Title: ATP2 (ATP synthase subunit beta, mitochondrial) in Saccharomyces cerevisiae [P00830]

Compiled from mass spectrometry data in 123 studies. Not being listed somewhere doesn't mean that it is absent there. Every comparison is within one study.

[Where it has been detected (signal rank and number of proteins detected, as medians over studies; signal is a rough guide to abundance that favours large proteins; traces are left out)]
* colonies [#13 of 2500 (1 study)]
* meiotic cells [#18 of 2600 (1 study)]
* cultured cells [#110 of 2600 (99 studies, middle half 53 to 180)]
* yeast bread (Triticum aestivum with Saccharomyces cerevisiae) [#98 of 1400 (1 study)]

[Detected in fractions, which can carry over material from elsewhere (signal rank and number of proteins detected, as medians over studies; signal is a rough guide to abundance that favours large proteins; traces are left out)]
* cultured cells, mitochondria [#3 of 2600 (7 studies, 1 to 6)]
* cultured cells, 3,000 g pellet [#11 of 3900 (1 study)]
* cultured cells, 1,000 g pellet [#16 of 3900 (1 study)]
* cultured cells, nucleus [#24 of 3400 (2 studies, 16 to 32)]
* cultured cells, vacuoles [#36 of 1600 (4 studies, 31 to 99)]
* cultured cells, insoluble fraction [#64 of 3000 (2 studies, 49 to 80)]
* cultured cells, 6,000 g pellet [#79 of 4000 (1 study)]
* cultured cells, soluble fraction [#110 of 2200 (4 studies, 49 to 160)]
* cultured cells, ribosomes [#130 of 1900 (1 study)]
* cultured cells, pellet fraction (high molecular weight complexes) [#87 of 830 (1 study)]
* cultured cells, vacuolar membrane [#210 of 2600 (1 study)]
* cultured cells, crude membranes [#270 of 3500 (1 study)]
* cultured cells, monosome fraction F1 [#200 of 1000 (1 study)]
* cultured cells, polysome fraction F2 (disomes) [#200 of 920 (1 study)]
* cultured cells, polysome fraction F3 [#200 of 840 (1 study)]
* cultured cells, polysome fraction F4 [#200 of 810 (1 study)]
* cultured cells, heavy polysome fraction F5 [#200 of 680 (1 study)]
* cultured cells, chromatin [#850 of 4300 (2 studies, 650 to 1000)]

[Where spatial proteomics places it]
* mitochondrion [yeast cells]

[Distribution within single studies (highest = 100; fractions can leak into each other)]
* fractions of cultured cells: whole 100, crude membranes 85, ER membranes, Rtn1 immunoisolation 82, carbonate-washed membranes 20
* fractions of cultured cells: 3,000 g pellet 100, 1,000 g pellet 82, 6,000 g pellet 29, 12,000 g pellet 1, down to 24,000 g pellet 1

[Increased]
* ethanol vs glucose as carbon source, wild type — Saccharomyces cerevisiae cells — 6.6x (n=4)
* oleate vs glucose as carbon source — whole cells of Saccharomyces cerevisiae strain BY4741 — 2.1x (n=4)

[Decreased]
* 24 h vs start of fermentation — Saccharomyces cerevisiae yeast cells in beer fermentation — 1.7x (n=2)
* 42 °C for 30 min then recovery at 25 °C vs 25 °C — soluble fraction of Saccharomyces cerevisiae cultures — 1.5x (n=3)
* 12 °C vs 30 °C — Saccharomyces cerevisiae bioethanol strain Ethanol Red grown in anaerobic glucose-limited chemostats — 2.8x (n=3)
* 0.45 mM H2O2 (15 min) vs untreated, monosome fraction — sucrose gradient fractions of formaldehyde-crosslinked cytoplasmic extracts from Saccharomyces cerevisiae BY4741 cells — 2.5x (n=4)
* 10 mM 3-AT (15 min) vs untreated, monosome fraction — sucrose gradient fractions of formaldehyde-crosslinked cytoplasmic extracts from Saccharomyces cerevisiae BY4741 cells — 2.1x (n=4)
* 2 h recovery vs YPE growth, wild type — Saccharomyces cerevisiae cells — 1.8x (n=3)

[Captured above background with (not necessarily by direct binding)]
* Cdc48-FLAG pull-down vs untagged control, at 48 h of growth — anti-FLAG pull-downs from Saccharomyces cerevisiae cells — 2.4x (n=4)
* HA-Gid11 pull-down vs untagged control, cells grown on ethanol — anti-HA pull-downs from Saccharomyces cerevisiae cells grown on ethanol — 2x (n=4)
* intermembrane space APEX vs no APEX, wild type — streptavidin pull-downs of biotinylated proteins from isolated mitochondria of Saccharomyces cerevisiae — 4.6x (n=4)
* Aim11-HA pull-down vs empty vector — anti-HA immunoprecipitates from isolated mitochondria of Saccharomyces cerevisiae — 10x (n=2)

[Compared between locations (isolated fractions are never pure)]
* Elo3-isolated ER membranes vs whole cell lysate — Saccharomyces cerevisiae cells expressing Elo3 bait grown in SCD complete medium — 4.3x lower (n=3)
* Rtn1-isolated ER membranes vs whole cell lysate — Saccharomyces cerevisiae cells expressing Rtn1 bait grown in SCD complete medium — 3.9x lower (n=3)